**trsn Translin, Drosophila melanogaster**

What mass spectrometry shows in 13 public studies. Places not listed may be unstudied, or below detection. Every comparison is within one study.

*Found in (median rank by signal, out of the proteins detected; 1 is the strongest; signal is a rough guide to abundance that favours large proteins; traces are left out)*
• S2R+ cells  #440 of 4200 (1 study)
• testis  #1100 of 5700 (1 study)
• prepupa  #1300 of 6900 (1 study)
• S2 cells (Drosophila melanogaster with Cricket paralysis virus)  #660 of 1400 (1 study)
• S2 cells  #690 of 1400 (1 study)
• whole body  #1600 of 4300 (2 studies, 600 to 2500)
• embryo  #980 of 1600 (1 study)
• head  #1800 of 5300 (3 studies, 1300 to 2000)
• midgut  #1400 of 2400 (1 study)
• larva  #2100 of 5100 (2 studies, 1700 to 2500)

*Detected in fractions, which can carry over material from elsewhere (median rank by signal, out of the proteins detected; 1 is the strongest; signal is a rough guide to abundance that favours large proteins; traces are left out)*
• L2-4 cells, cytoplasm  #440 of 3300 (1 study)
• L2-4 cells, membranes  #840 of 3900 (1 study)
• L2-4 cells, soluble nuclear extract  #860 of 3800 (1 study)

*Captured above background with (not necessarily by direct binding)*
• UV crosslinked vs non-crosslinked — oligo-dT polyA+ RNA pull-downs from Drosophila S2 cells — 14x (n=3)
• formaldehyde crosslinked vs non-crosslinked — oligo-dT polyA+ RNA pull-downs from Drosophila S2 cells — 21x (n=3)